PSMA7 – Proteasome subunit alpha type in Gallus gallus

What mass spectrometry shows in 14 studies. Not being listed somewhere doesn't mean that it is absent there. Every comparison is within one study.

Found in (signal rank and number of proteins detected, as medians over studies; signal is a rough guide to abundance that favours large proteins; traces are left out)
brain [#320 of 6300 (1 study)]
DT40 cells [#290 of 5100 (2 studies, 190 to 390)]
chondrogenic micromass culture [#340 of 5900 (1 study)]
DF-1 cells (Gallus gallus with Infectious bursal disease virus) [#240 of 2900 (1 study)]
DF-1 cells [#270 of 2800 (1 study)]
embryonic fibroblasts [#390 of 2300 (1 study)]
midbrain [#730 of 5800 (1 study)]
upper beak epithelium [#370 of 1500 (1 study)]
skeletal muscle [#330 of 1000 (1 study)]
egg tooth [#430 of 1400 (1 study)]
liver [#650 of 3300 (2 studies, 380 to 930)]
blood plasma [#300 of 660 (1 study)]
breast muscle [#470 of 1300 (1 study)]
bursa of Fabricius (Gallus gallus with Reticuloendotheliosis virus) [#1500 of 5600 (1 study)]

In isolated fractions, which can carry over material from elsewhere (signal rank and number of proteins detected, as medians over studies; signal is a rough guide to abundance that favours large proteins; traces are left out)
pectoralis major muscle, sarcoplasmic reticulum [#310 of 1700 (1 study)]
DT40 cells, chromatin [#680 of 4200 (1 study)]

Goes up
chondrogenic micromass cultures from chicken embryonic limb bud chondroprogenitor cells | day 15 vs day 1 of chondrogenic culture | 1.7× (n=3)
chondrogenic micromass cultures from chicken embryonic limb bud chondroprogenitor cells | day 6 vs day 1 of chondrogenic culture | 1.6× (n=3)